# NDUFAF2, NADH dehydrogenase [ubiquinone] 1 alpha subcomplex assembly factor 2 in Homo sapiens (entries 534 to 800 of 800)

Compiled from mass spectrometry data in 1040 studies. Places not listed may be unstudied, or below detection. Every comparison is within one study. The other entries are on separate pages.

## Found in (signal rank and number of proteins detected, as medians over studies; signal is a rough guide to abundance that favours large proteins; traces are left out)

  cortical organoids — no. 2700 of 4900 (3 studies, 1900 to 2800)
  P12-ICHIKAWA cells — no. 2200 of 3300 (1 study)
  A673 cells — no. 3100 of 6300 (1 study)
  enteroids — no. 3100 of 6300 (1 study)
  patient-derived glioblastoma cells — no. 2500 of 4100 (1 study)
  medulloblastoma tumor — no. 3600 of 8300 (1 study)
  A431/CCKBR cells — no. 2300 of 3500 (1 study)
  RPE1 cells — no. 2800 of 5100 (2 studies, 2600 to 3100)
  SW48 cells — no. 2300 of 3400 (1 study)
  renal proximal tubular epithelial cells — no. 3400 of 7500 (1 study)
  breast — no. 3000 of 5900 (3 studies, 1100 to 3500)
  craniopharyngioma — no. 2400 of 3600 (1 study)
  LGG275 astrocytoma cells — no. 2900 of 5300 (1 study)
  NLF cells — no. 2400 of 3600 (1 study)
  renal proximal tubular epithelial cells (Homo sapiens with BK polyomavirus) — no. 3500 of 7500 (1 study)
  HaCaT cells (Homo sapiens with Human alphaherpesvirus 1) — no. 3300 of 6600 (1 study)
  CD4+ CAR-T cells — no. 2900 of 5100 (1 study)
  EA.hy926 cells — no. 3600 of 7900 (2 studies, 2600 to 4500)
  THP-1 macrophages — no. 3000 of 5600 (4 studies, 2700 to 3300)
  lung — no. 3400 of 7300 (4 studies, 1200 to 3700)
  microglia — no. 3400 of 7200 (1 study)
  urinary bladder — no. 2700 of 4600 (1 study)
  hTERT RPE-1 cells — no. 3600 of 7800 (2 studies, 2600 to 4600)
  premotor cortex — no. 2500 of 3700 (1 study)
  pancreas — no. 3000 of 5400 (2 studies, 2600 to 3400)
  fibroblasts (Homo sapiens with Murine respirovirus) — no. 3500 of 7300 (1 study)
  MDA-MB-231-LM2 cells — no. 3100 of 5600 (1 study)
  paraganglioma — no. 2400 of 3500 (1 study)
  metastatic pancreatic ductal adenocarcinoma tumor — no. 3400 of 7000 (1 study)
  WaGa cells (Homo sapiens with Merkel cell polyomavirus) — no. 2700 of 4200 (1 study)
  HPNE cells — no. 2900 of 4900 (1 study)
  medulloblastoma — no. 3600 of 7700 (2 studies, 3500 to 3700)
  UM-UC-3 cells — no. 3000 of 5200 (1 study)
  iPSC-derived neural cells — no. 3800 of 8300 (1 study)
  skeletal muscle myotubes — no. 2500 of 3600 (1 study)
  BJ-5ta cells — no. 3400 of 6400 (1 study)
  high-grade glioma — no. 2800 of 4600 (1 study)
  melanoma — no. 3600 of 7400 (2 studies, 3400 to 3800)
  cultured breast cell line — no. 3500 of 6900 (1 study)
  iPSC-derived cardiac cells — no. 3500 of 6800 (1 study)
  foreskin fibroblasts — no. 3700 of 7200 (1 study)
  entorhinal cortex — no. 3000 of 4800 (1 study)
  RPTEC/TERT1 cells — no. 2800 of 4000 (1 study)
  HK-2 cells (Homo sapiens with Severe acute respiratory syndrome coronavirus 2) — no. 2900 of 4300 (1 study)
  HLE-B3 cells — no. 3100 of 4600 (1 study)
  H4 cells — no. 3300 of 5100 (1 study)
  HFFF2 cells — no. 3800 of 6700 (1 study)
  SK-MEL-239 cells — no. 3200 of 4700 (1 study)
  CA1 region of hippocampus — no. 3400 of 5300 (1 study)
  TIG-3 cells — no. 3800 of 6700 (1 study)
  perirhinal cortex — no. 3300 of 4900 (1 study)
  SK-MEL-147 cells — no. 4300 of 8000 (1 study)
  glioma stem cells — no. 4400 of 8500 (2 studies, 4100 to 4800)
  Burkitt lymphoma tumor — no. 3400 of 4900 (1 study)
  embryoid bodies — no. 4100 of 7200 (1 study)
  midbrain organoids — no. 4000 of 6300 (1 study)
  LM2 cells — no. 4300 of 7400 (1 study)
  COR-L24 cells — no. 4800 of 8500 (1 study)
  liver spheroids — no. 4000 of 5900 (1 study)
  placenta barrier model — no. 4500 of 7000 (1 study)
  lymphoma cell lines — no. 5300 of 9100 (1 study)
  lentoid bodies — no. 5400 of 8700 (1 study)

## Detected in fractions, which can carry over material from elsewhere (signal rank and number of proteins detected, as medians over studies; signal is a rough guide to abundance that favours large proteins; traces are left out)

  P493-6 cells, membranes — no. 34 of 2700 (1 study)
  SH-SY5Y cells, cell surface — no. 120 of 2300 (1 study)
  MCF-12F cells, mitochondria — no. 120 of 2100 (1 study)
  SHEP21N cells, membranes — no. 150 of 3200 (1 study)
  K562 cells, mitochondria — no. 160 of 3100 (1 study)
  K562 cells, mitochondria insoluble fraction — no. 180 of 2700 (1 study)
  MDA-MB-231 cells, mitochondria — no. 180 of 2100 (1 study)
  HEK293 cells, mitochondria — no. 230 of 3100 (6 studies, 72 to 690)
  induced pluripotent stem cells, mitochondria-enriched membranes — no. 250 of 3300 (1 study)
  HEK293T cells, mitochondria — no. 260 of 2800 (3 studies, 200 to 280)
  T47D cells, mitochondria — no. 270 of 2100 (1 study)
  K562 cells, mitochondria soluble fraction — no. 280 of 2200 (1 study)
  HCT116 cells, mitochondria — no. 300 of 1900 (2 studies, 180 to 420)
  HAP1 cells, mitochondria — no. 380 of 2700 (1 study)
  iPSC-derived cardiac fibroblast matrix, decellularized extracellular matrix — no. 660 of 5700 (1 study)
  MDA-MB-231 cells, membranes — no. 580 of 4300 (1 study)
  HD-MB03 cells, nucleus — no. 430 of 2200 (1 study)
  SK-N-BE(2)-C cells, plasma membrane — no. 660 of 4900 (1 study)
  umbilical vein endothelial cells, mitochondria — no. 540 of 2900 (1 study)
  HEK293F cells, cytosol — no. 570 of 2900 (1 study)
  hippocampus, RIPA buffer extract — no. 700 of 4200 (1 study)
  HEK293F cells, microsomes — no. 650 of 3500 (1 study)
  cerebral cortex, synaptoneurosomes — no. 830 of 5400 (1 study)
  U2OS cells, mitochondria-enriched membranes — no. 710 of 3900 (1 study)
  PC-3 cells, membranes — no. 770 of 4600 (1 study)
  fibroblasts, mitochondria-enriched membranes — no. 630 of 3100 (1 study)
  MDA-MB-231 cells, nucleus — no. 780 of 4600 (1 study)
  SK-N-AS cells, plasma membrane — no. 810 of 4400 (1 study)
  HEK293 cells, soluble fraction — no. 820 of 4300 (1 study)
  HEK293 cells, exported nanoparticle-condensate complexes — no. 640 of 2500 (1 study)
  IMR-5 cells, plasma membrane — no. 860 of 4500 (1 study)
  U2OS cells, mitochondrial membranes — no. 800 of 3600 (1 study)
  Kelly cells, plasma membrane — no. 850 of 3400 (1 study)
  neuroblastoma xenograft, plasma membrane — no. 1200 of 4300 (1 study)
  NGP cells, plasma membrane — no. 1300 of 5500 (1 study)
  retina, RIPA buffer extract — no. 1200 of 4600 (1 study)
  NLF cells, plasma membrane — no. 1200 of 4300 (1 study)
  LAPC-4 cells, extracellular vesicles — no. 1400 of 5600 (1 study)
  engineered vascular tissue, soluble extract — no. 1900 of 8100 (1 study)
  spinal cord, synaptoneurosomes — no. 1600 of 5500 (1 study)
  glioblastoma cells, mitochondria-associated membranes — no. 1900 of 7500 (1 study)
  fibroblasts, organelles — no. 1900 of 6700 (1 study)
  IMR-90 cells, soluble fraction — no. 2000 of 7100 (1 study)
  fibroblasts, organelles (Homo sapiens with Murine respirovirus) — no. 2000 of 6700 (1 study)

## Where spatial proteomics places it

  mitochondrion — U2OS cells, NCI-H1975 cells, NCI-H2009 cells, NCI-H727 cells, Flp-In 293 cells, MRC-5 cells, fibroblasts, HFFF2 cells, liver, HEK293 cells, SGBS adipocytes, THP-1 cells, iNeurons, iPSC-CMs, CFBE41o- cells, A549 cells

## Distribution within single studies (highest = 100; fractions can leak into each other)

  autonomic ganglia cancer cell lines 100, haematopoietic and lymphoid cancer cell lines 67, pancreas cancer cell lines 66, upper aerodigestive tract cancer cell lines 61, down to central nervous system cancer cell lines 33
  BT-549 cells 100, HCC1569 cells 98, SK-BR-3 cells 75, MCF7 cells 75, down to HCC70 cells 42
  T47D cells 100, CAL-51 cells 94, MDA-MB-157 cells 87, MCF7 cells 79, down to BT-20 cells 44
  RKO cells 100, HT-29 cells 37, induced pluripotent stem cells 26
  ME-1 cells 100, KG-1 cells 50, SIG-M5 cells 43, SKM-1 cells 43, down to THP-1 cells 12
  KYSE-270 cells 100, SU.86.86 cells 82, TT cells 44, COR-L24 cells 18
  Caco-2 cells membranes 100, SK-BR-3 cells membranes 30, PNT2 cells membranes 20
  fractions of trophectoderm stem cells: nanovesicles 100, whole 49
  SNU-387 cells 100, HLE cells 98, HepG2 cells 58, SNU-182 cells 47, down to Hep3B cells 18
  K562 cells 100, NCI-H1975 cells 75, SK-MEL-2 cells 52, Jurkat cells 49, down to SK-MEL-147 cells 15
  Panc 10.05 cells 100, MIA PaCa-2 cells 72, HPAC cells 71, AsPC-1 cells 66, down to PANC-1 cells 25
  PH5CM-LTb1 cells 100, SNU-387 cells 49, HLE cells 48, HepG2 cells 28, down to Hep3B cells 9
  A2780 cells 100, JHOC-5 cells 77, ES-2 cells 75, SK-OV-3 cells 55, down to KURAMOCHI cells 22
  MCF10A cells 100, BT-549 cells 55, MDA-MB-231 cells 49
  fractions of HEK293T cells: REEP5-positive ER membrane vesicles 100, whole 62, microsomes 37
  fractions of MDA-MB-231 cells: motile vesicles 100, blebbisomes 74, large extracellular vesicles 14, small extracellular vesicles 2

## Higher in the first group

  6 Gy irradiation (48 h) vs untreated, in PBRM1 knockout cells [human 1BR3-hTERT immortalized fibroblasts]: 1.3-fold (n=2)
  EBV infection (2 days) vs uninfected [primary B cells isolated from human peripheral blood and cultured]: 1.4-fold (n=3)
  EBV infection (4 days) vs uninfected [primary B cells isolated from human peripheral blood and cultured]: 1.4-fold (n=3)
  adipogenic differentiation (14 days) vs undifferentiated [human bone marrow-derived mesenchymal stromal cells expanded in culture]: 2.9-fold (n=5)
  primary colorectal carcinoma vs normal adjacent mucosa [colon tissue of patients with metastatic colorectal cancer]: 2-fold (n=4)
  covalent PIN1 inhibitor CL41 vs DMSO [cultured human cells]: 1.3-fold (n=2)
  rosiglitazone vs solvent control [adipocytes differentiated in culture from stromal vascular fraction cells of human subcutaneous adipose tissue]: 3-fold (n=7)
  5 µM FRB44 vs untreated [patient-derived GNS166 glioma stem cells cultured as adherent neural stem cell cultures]: 1.7-fold (n=4)
  5 µM FRB56 vs untreated [patient-derived GNS166 glioma stem cells cultured as adherent neural stem cell cultures]: 1.7-fold (n=4)
  hypoxia (1% O2, 1 week) vs normoxia (21% O2) [human HEK293 wild-type cells]: 2.7-fold (n=3)
  HCMV infection (72 h) vs mock, in wild-type cells [human HFF-1 foreskin fibroblasts]: 1.8-fold (n=4)
  HCMV infection (72 h) vs mock, in ZAP knockout cells [human HFF-1 foreskin fibroblasts]: 1.7-fold (n=4)
  venetoclax-azacitidine resistant subline vs parental [human HL-60 acute myeloid leukemia cells]: 1.7-fold (n=4)
  narciclasine (24 h) vs DMSO [human HMC3 microglial cells]: 1.7-fold (n=3)
  Torin2 (24 h) vs DMSO [human HMC3 microglial cells]: 1.8-fold (n=3)
  replicative senescent vs proliferative, both ATP-supplemented [NP-40-insoluble fraction of human IMR90 lung fibroblasts]: 1.8-fold (n=4)
  Inflachromene (5 days) vs untreated [proliferative early-passage human IMR90 lung fibroblasts]: 1.9-fold (n=3)
  iPSC 201B7 vs parental dermal fibroblasts [human induced pluripotent stem cells 201B7 vs human dermal fibroblasts HDF1388 in culture]: 1.7-fold (n=3)
  erdafitinib-resistant vs parental [human JMSU1 bladder cancer cells]: 1.6-fold (n=3)
  differentiation day 4 (96 h) vs proliferating myoblasts (day -1) [immortalized human KM155C25 skeletal muscle satellite cells]: 1.3-fold (n=3)
  hepatocellular carcinoma tumor vs adjacent non-tumor tissue [liver tissue from patients with hepatocellular carcinoma]: 2.2-fold (n=124)
  hepatocellular carcinoma tumor vs matched adjacent non-tumor tissue [liver tissue of hepatocellular carcinoma patients]: 1.9-fold (n=8)
  Plasmax vs DMEM culture medium [human MDA-MB-231BR breast cancer cells]: quantified only in Plasmax (n=3)
  E14 (1 µM, 18 h) vs DMSO [human MM.1S multiple myeloma cells]: 2.1-fold (n=4)
  IGF1 supplementation vs none, day 10 of differentiation [primary human myotubes differentiated in culture from skeletal muscle myoblasts in serum-free medium]: 1.6-fold (n=4)
  vvDD-IL2 vaccinia virus infection vs mock [human PANC-1 pancreatic carcinoma cells]: 1.4-fold (n=4)
  day 59 duct-like organoids vs day 13 pancreatic progenitors [pancreatic cells differentiated in vitro from human embryonic stem cell line HUES8]: 1.9-fold (n=3)
  500 nM brequinar (7 days) vs DMSO [human PaTu-8902 pancreatic cancer cells]: 1.4-fold (n=3)
  5 uM brequinar (7 days) vs DMSO [human PaTu-8902 pancreatic cancer cells]: 1.5-fold (n=3)
  5 uM brequinar (24 h) vs DMSO [human PaTu-8988T pancreatic cancer cells]: 1.3-fold (n=3)
  cisplatin-induced drug-resistant cells vs parental [single human PC3 prostate cancer cells]: 1.6-fold (n=72)
  rosiglitazone vs DMSO (8 days) [in vitro differentiated human SGBS adipocytes]: 1.6-fold (n=3)
  10 µM TBBPA vs DMSO (8 days) [in vitro differentiated human SGBS adipocytes]: 1.9-fold (n=4)
  10 µM TCBPA vs DMSO (8 days) [in vitro differentiated human SGBS adipocytes]: 1.9-fold (n=4)
  differentiation for 10 days vs undifferentiated, wild type [human SH-SY5Y neuroblastoma cells]: 2.1-fold (n=3)
  10-fold excess cysteine vs complete medium (24 h) [human SKBR3 cells]: 1.5-fold (n=3)
  long-term endurance training vs untrained, in men [vastus lateralis skeletal muscle of adult men]: 1.3-fold (n=9)
  FB23-2 (8 µM, 24 h) vs DMSO [patient-derived SU-DIPGXIII diffuse midline glioma cells]: 2-fold (n=3)
  SW620 vs SW480 cells [human SW620 colorectal adenocarcinoma cells vs human SW480 colorectal adenocarcinoma cells]: 1.4-fold (n=3)
  chronic vs acute stimulation at day 8 [in vitro stimulated primary human T cells]: 2.2-fold (n=3)
  MVA infection (12 h) vs mock-infected (12 h) [PMA-differentiated human THP-1 macrophages]: 1.4-fold (n=2)
  MVA infection with cytosine arabinoside (12 h) vs mock-infected (12 h) [PMA-differentiated human THP-1 macrophages]: 1.3-fold (n=2)
  temozolomide for 6 days vs untreated [human U251 glioblastoma cells under continuous temozolomide treatment]: 1.9-fold (n=5)
  temozolomide for 10 days vs untreated [human U251 glioblastoma cells under continuous temozolomide treatment]: 1.7-fold (n=5)
  TBXT-inhibiting DARPin D4 vs control DARPin E3_5, both with non-targeting sgRNA [human UM-Chor1 chordoma cells expressing Cas9]: 2.2-fold (n=3)
  TBXT-inhibiting DARPin D4 vs control DARPin E3_5, both with IGFBP3 knockout [human UM-Chor1 chordoma cells expressing Cas9]: 1.8-fold (n=3)

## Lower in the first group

  22Rv1 prostate cancer cells vs benign RWPE-1 cells, both in MEM [human 22Rv1 prostate cancer cells vs human RWPE-1 benign prostate epithelial cells]: 3.1-fold (n=3)
  prototypic OROV BeAn infection vs mock [brain organoids derived from human induced pluripotent stem cells]: 1.6-fold (n=3)
  SARS-CoV-2 infection vs mock, both vehicle-treated [primary normal human bronchial epithelial cells (NHBE) grown in culture]: 1.7-fold (n=6)
  BT-549 triple-negative breast cancer cells vs non-tumorigenic MCF-10A cells [human BT-549 breast cancer cells vs human MCF-10A breast epithelial cells]: 1.8-fold (n=9)
  SARS-CoV-2 infection (24 h) vs mock [human Calu-3 cells]: 1.4-fold (n=3)
  development group (neonates and infants) vs children and adults [brain microvessels isolated from post-mortem human cortex]: 2.6-fold (n=10)
  day 43 vs day 0 of differentiation [human cerebral organoids derived from stem cells]: 1.4-fold (n=4)
  day 70 vs day 0 of differentiation [human cerebral organoids derived from stem cells]: 1.6-fold (n=4)
  day 120 vs day 0 of differentiation [human cerebral organoids derived from stem cells]: 1.6-fold (n=4)
  inflamed Crohn's disease vs non-IBD control [colon mucosa from surgical resections of humans]: 1.6-fold (n=8)
  FBL knockdown vs scrambled control, 96 h [cultured human cells]: 1.5-fold (n=3)
  embryoid bodies vs iPSCs [embryoid bodies differentiated from human hi12 iPSCs vs human hi12 induced pluripotent stem cells]: 1.4-fold (n=3)
  embryoid body differentiation vs undifferentiated stem cells [embryoid bodies differentiated from human HS980 embryonic stem cells vs human HS980 embryonic stem cells]: 1.5-fold (n=3)
  Barrett's esophagus vs normal esophagus [esophageal biopsies from humans]: 1.7-fold (n=5)
  gefitinib-resistant HCC827/GR vs parental HCC827 [human HCC827 lung adenocarcinoma cells]: 1.9-fold (n=3)
  Barth syndrome vs non-failing donors [left ventricular heart tissue of humans]: 1.8-fold (n=13)
  MRPS27 knockout vs wild type [human HEK293 cells]: 2.6-fold (n=4)
  MRPS31 knockout vs wild type [human HEK293 cells]: 2.3-fold (n=4)
  NDUFA8 knockout vs wild type [human HEK293T cells]: 1.6-fold (n=3)
  MG132 vs DMSO in complete medium [human HEK293T cells]: 1.5-fold (n=4)
  HNF4A DNA-binding domain deletion vs wild type, at day 16 [immature hepatocytes (day 16 of differentiation) derived from human embryonic stem cells]: 1.7-fold (n=4)
  25 µM mitragynine (24 h) vs DMSO vehicle [human HT-29 colorectal adenocarcinoma cells]: 1.8-fold (n=5)
  50 µM mitragynine (24 h) vs DMSO vehicle [human HT-29 colorectal adenocarcinoma cells]: 1.7-fold (n=5)
  day 1 vs day 0 of neuronal differentiation [H9 human embryonic stem cells differentiating into induced neurons by NGN2 induction]: 1.5-fold (n=2)
  day 2 vs day 0 of neuronal differentiation [H9 human embryonic stem cells differentiating into induced neurons by NGN2 induction]: 1.4-fold (n=2)
  day 4 vs day 0 of neuronal differentiation [H9 human embryonic stem cells differentiating into induced neurons by NGN2 induction]: 1.6-fold (n=2)
  day 6 vs day 0 of neuronal differentiation [H9 human embryonic stem cells differentiating into induced neurons by NGN2 induction]: 1.8-fold (n=2); this study has 3 more such comparisons
  pro-fibrotic conditions (no bFGF, higher seeding density) vs control (bFGF) [decellularized extracellular matrix deposited by iPSC-derived cardiac fibroblasts]: 2.1-fold (n=3)
  day 17 of differentiation vs day 0 [human induced pluripotent stem cells differentiated into keratinocytes in culture]: 1.6-fold (n=5)
  day 3 of neuronal differentiation vs undifferentiated iPSCs [human KOLF2.1J iPSCs differentiated into neurons in culture]: 2-fold (n=5)
  day 7 of neuronal differentiation vs undifferentiated iPSCs [human KOLF2.1J iPSCs differentiated into neurons in culture]: 2-fold (n=5)
  day 10 of neuronal differentiation vs undifferentiated iPSCs [human KOLF2.1J iPSCs differentiated into neurons in culture]: 1.6-fold (n=5)
  day 3 vs day 0 of doxycycline-induced NGN3 differentiation [human NGN3-inducible iPSC-derived neurons (NGN3m line) differentiated in culture]: 1.8-fold (n=3)
  day 4 of differentiation vs day 0 iPSCs [human Ff-I01 iPSCs differentiated into hepatocyte-like cells in 2D culture]: 2-fold (n=2)
  day 7 of differentiation vs day 0 iPSCs [human Ff-I01 iPSCs differentiated into hepatocyte-like cells in 2D culture]: 1.4-fold (n=3)
  day 21 of differentiation vs day 0 iPSCs [human Ff-I01 iPSCs differentiated into hepatocyte-like cells in 2D culture]: 1.5-fold (n=3)
  LNCaP prostate cancer cells vs benign RWPE-1 cells, both in MEM [human LNCaP prostate cancer cells vs human RWPE-1 benign prostate epithelial cells]: 2.5-fold (n=3)
  day 15 of differentiation vs day 0, wild type [human LUHMES cells differentiated towards neurons in culture]: 3.1-fold (n=3)
  CL1-5 cell line vs CL1-0 cell line [membrane proteins from human lung adenocarcinoma cell lines]: quantified only in CL1-0 (n=3)
  large cell neuroendocrine carcinoma vs adenocarcinoma [early-stage non-small cell lung cancer tumours]: 1.4-fold (n=10)
  long-term estrogen-deprived (LTED) vs parental, both serum-starved and unstimulated [human MCF7 breast cancer cells]: 1.9-fold (n=3)
  long-term estrogen-deprived (LTED) cells in their own estrogen-free medium vs parental cells in normal medium [human MCF7 breast cancer cells]: 2-fold (n=3)
  long-term estrogen deprivation vs parental regular medium [human MCF7 breast cancer cells]: 2.5-fold (n=3)
  TR-57 (150 nM, 48 h) vs DMSO vehicle [human MDA-MB-231 triple-negative breast cancer cells]: 8.9-fold (n=11)
  MDA-MB-231 triple-negative breast cancer cells vs non-tumorigenic MCF-10A cells [human MDA-MB-231 breast cancer cells vs human MCF-10A breast epithelial cells]: 2-fold (n=9)
  100 nM crenolanib vs DMSO control [human MOLM-14 acute myeloid leukemia cells]: 1.3-fold (n=3)
  day 21 neural stem cells vs day 0 iPSCs [3D neural stem cell spheroids derived from human SBAD2 iPSCs by neural induction vs human SBAD2 induced pluripotent stem cells]: 2.2-fold (n=5)
  PC3 prostate cancer cells vs benign RWPE-1 cells, both in MEM [human PC3 prostate cancer cells vs human RWPE-1 benign prostate epithelial cells]: 4.1-fold (n=3)
  STAU1 knockdown vs control [human RD embryonal rhabdomyosarcoma cells]: 1.9-fold (n=3)
  day 3 vs day 0 of neuronal induction, 2D culture [human ReNcell neural stem cells differentiated into neurons]: 1.6-fold (n=2)
  day 8 vs day 0 of neuronal induction, 2D culture [human ReNcell neural stem cells differentiated into neurons]: 2.4-fold (n=2)
  day 18 vs day 0 of neuronal induction, 2D culture [human ReNcell neural stem cells differentiated into neurons]: 1.9-fold (n=2)
  day 3 vs day 0 of neuronal induction, 3D culture [human ReNcell neural stem cells differentiated into neurons]: 1.4-fold (n=2); this study has 2 more such comparisons
  CTCF degradation by IAA (48 h) vs untreated [human SEM B-cell acute lymphoblastic leukemia cells carrying an auxin-inducible degron on CTCF]: 1.6-fold (n=3)
  retinoic acid (7 days) vs vehicle [human SH-SY5Y neuroblastoma cells]: quantified only in vehicle 7 d (n=3)
  differentiated vs undifferentiated, wild type [human SH-SY5Y neuroblastoma cells]: 1.6-fold (n=3)
  FT671 vs DMSO, undifferentiated [human SH-SY5Y neuroblastoma cells]: 1.7-fold (n=3)
  32 °C vs 37 °C in CPSF6 knockdown cells [human U-2 OS osteosarcoma cells]: 1.6-fold (n=4)
  TA shRNA knockdown vs wild type (10 days) [human WaGa Merkel cell carcinoma cells]: 1.9-fold (n=3)

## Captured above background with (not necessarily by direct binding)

  wild-type KRAS PhastID pull-down vs no-bait control [PhastID proximity-labeling streptavidin pull-downs from human A549 cells]: 170-fold (n=3)
  KRAS G12C PhastID pull-down vs no-bait control [PhastID proximity-labeling streptavidin pull-downs from human A549 cells]: 65-fold (n=3)
  KRAS G12D PhastID pull-down vs no-bait control [PhastID proximity-labeling streptavidin pull-downs from human A549 cells]: 150-fold (n=3)
  COX4-Flag pull-down vs COA7 knockout control [anti-FLAG pull-downs from human cultured cells]: 5.8-fold (n=3)
  TMEM126A-Flag pull-down vs wild-type control, digitonin [anti-FLAG pull-downs from human cultured cells]: 4-fold (n=3)
  PHB2-BirA*-Flag pull-down vs BirA*-Flag alone [streptavidin pull-downs from human cultured cells expressing BirA*-Flag fusions]: 15-fold (n=3)
  TXNDC15-GFP pull-down vs control IP [GFP pull-downs from human cultured epithelial cells]: 5.1-fold (n=2)
  STG-p62 pull-down vs p62 knockout pull-down [GFP-Trap pull-downs from the membranous fraction of human Hap1 cells]: 2.2-fold (n=3)
  GFP-METTL9 pull-down vs GFP alone [GFP-Trap pull-downs from human HEK-293 T-REx Flp-In cells]: quantified only in GFP-METTL9 (n=3)
  EPHB6-BirA*-FLAG pull-down vs YFP-BirA*-FLAG control [streptavidin pull-downs from human Flp-In T-REx HEK293 cells expressing BirA* fusion proteins, treated with tetracycline and biotin]: quantified only in EPHB6 bait (n=3)
  COX4-FLAG pull-down vs untagged control [anti-FLAG pull-downs from human HEK293 cells]: 2.9-fold (n=3)
  MTS-APEX2 labelling pull-down vs negative control [streptavidin pull-downs of biotin-labelled proteins from human HEK293 cells expressing mitochondrial matrix-targeted APEX2]: 61-fold (n=3)
  LYN-miniTurbo pull-down vs GFP-miniTurbo, both DMSO [streptavidin pull-downs of miniTurbo proximity labelling in human Flp-In T-REx 293 cells]: 4.2-fold (n=3)
  anti-SSBP1 antibody vs control IgG [antibody-guided proximity-labeling pull-downs from human HEK293T cells]: quantified only in SSBP1 antibody (n=3)
  anti-TOMM20 antibody vs control IgG [antibody-guided proximity-labeling pull-downs from human HEK293T cells]: 6.6-fold (n=3)
  organic solvent extraction of cross-linked nucleic acid-protein complexes vs total cell lysate [human 293T cells]: 4.1-fold (n=3)
  TurboID-TMEM120A vs TurboID-NES [streptavidin pull-downs from ER membrane fractions of human HEK293T cells treated with oleic acid]: 7.7-fold (n=3)
  673A-Ald probe pull-down vs DMSO no-probe control [streptavidin pull-downs from human cells with doxycycline-induced NRAS Q61R expression after 14 days of senescence induction]: quantified only in 673A-Ald probe (n=4)

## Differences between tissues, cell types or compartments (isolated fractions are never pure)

  late vs early endosomes, infected without amphotericin B [Homo sapiens A549 cells]: 1.9-fold higher (n=3)
  density fraction 7 (mitochondria-enriched EVs) vs fraction 4 (endo-lysosomal-enriched EVs) [extracellular vesicles isolated by density gradient from postmortem brain tissue of individuals with Alzheimer's disease]: 3.3-fold higher (n=8)
  density fraction 8 vs fraction 1 [extracellular vesicles isolated by density gradient from postmortem brain tissue of individuals with Alzheimer's disease]: 3.4-fold higher (n=5)
  membrane/organelle fraction vs cytosol, resting cells [Homo sapiens CD4+ T cells]: 5-fold higher (n=3)
  cultured fibroblasts vs cultured keratinocytes [Homo sapiens]: 3.1-fold lower (n=5)
  nuclear vs cytoplasmic fraction, mock-infected [Homo sapiens foreskin fibroblasts]: 2.5-fold lower (n=3)
  HBMEC/ciB vs hCMEC/D3 plasma membrane [Homo sapiens plasma membrane]: 1.9-fold lower (n=3)
  nuclear fraction vs cytoplasmic fraction [Homo sapiens HEK293F cells]: 2.5-fold lower (n=4)
  microsomes vs cell lysate [human HEK293T cells expressing cleavable epitope-tagged REEP5]: 1.7-fold lower (n=3)
  microsomes vs cell lysate [human HEK293T cells expressing cleavable epitope-tagged SEC61b]: 1.4-fold lower (n=3)
  HepG2 cells vs PH5CH hepatocytes [Homo sapiens]: 1.7-fold higher (n=3)
  KURAMOCHI vs OVSAHO cells [Homo sapiens]: 1.9-fold lower (n=6)
  KURAMOCHI vs NIHOVCAR3 cells [Homo sapiens]: 1.8-fold lower (n=6)
  MoVes vs small EVs [extracellular vesicles from human MDA-MB-231 breast cancer cells]: 48-fold higher (n=3)
  hSYN1::dTomato+ neurons vs SOX2::EGFP+ progenitors at day 60 [Homo sapiens]: 1.3-fold higher (n=3)
  hSYN1::dTomato+ neurons vs SOX2::EGFP+ progenitors at day 90 [Homo sapiens]: 1.6-fold higher (n=3)
  RKO cells vs iPSCs [Homo sapiens]: 3.9-fold higher (n=3)
  type II vs type I fibers, before training [Homo sapiens skeletal muscle]: 3.5-fold lower (n=12)
  type II vs type I fibers, before training [Homo sapiens skeletal muscle]: 6.6-fold lower (n=12)

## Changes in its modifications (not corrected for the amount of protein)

  S102 phosphorylation (Q8N183): vvDD-IL2 vaccinia virus infection vs mock [human PANC-1 pancreatic carcinoma cells]: 1.4-fold higher (n=4)
  S134 phosphorylation (Q8N183): cisplatin for 24 h vs untreated, V5-CT45 cells [human OVCAR5 ovarian cancer cells]: quantified only in CT45 untreated (n=4)